**LOC103648195 (NAD(P)-binding Rossmann-fold superfamily protein) in Zea mays**

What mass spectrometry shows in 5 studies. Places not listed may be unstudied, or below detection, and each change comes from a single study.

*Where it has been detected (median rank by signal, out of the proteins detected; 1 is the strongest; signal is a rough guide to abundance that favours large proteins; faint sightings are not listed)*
  root (Zea mays with Herbaspirillum seropedicae) [#22 of 1000 (1 study)]
  root [#140 of 1000 (4 studies, 63 to 510)]

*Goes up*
  PEG osmotic stress vs control in sensitive line, in roots of popcorn maize seedlings of the osmotic-sensitive inbred line 1877-3: 4.4x (n=3)